## Glycine max LOC100527246 60S ribosomal protein L27 [C6T3R4]

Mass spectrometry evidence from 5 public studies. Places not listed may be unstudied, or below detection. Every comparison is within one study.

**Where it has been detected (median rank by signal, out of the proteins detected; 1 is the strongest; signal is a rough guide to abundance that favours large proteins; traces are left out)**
radicle; #180 of 3100 (1 study)
root; #450 of 5500 (1 study)
leaf; #570 of 4500 (2 studies, 390 to 750)
alternative protein food; #580 of 4300 (1 study)